## Zea mays ZEAMMB73_Zm00001d012966, Actin-depolymerizing factor 10

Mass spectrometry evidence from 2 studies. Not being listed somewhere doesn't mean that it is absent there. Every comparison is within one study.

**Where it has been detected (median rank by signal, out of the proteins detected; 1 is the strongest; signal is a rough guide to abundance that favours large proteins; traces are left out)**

  leaf	#850 of 1700 (1 study)

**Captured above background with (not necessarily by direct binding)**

  streptavidin pull-downs from shoot apices of maize plants treated with biotin vs streptavidin pull-downs from shoot apices of maize non-transgenic plants treated with biotin | FEA3-TurboID pull-down vs non-transgenic pull-down | quantified only in FEA3-Turbo (n=3)
  streptavidin pull-downs from shoot apices of maize plants treated with biotin vs streptavidin pull-downs from shoot apices of maize non-transgenic plants treated with biotin | BAM1D-TurboID pull-down vs non-transgenic pull-down | quantified only in BAM1D-Turbo (n=3)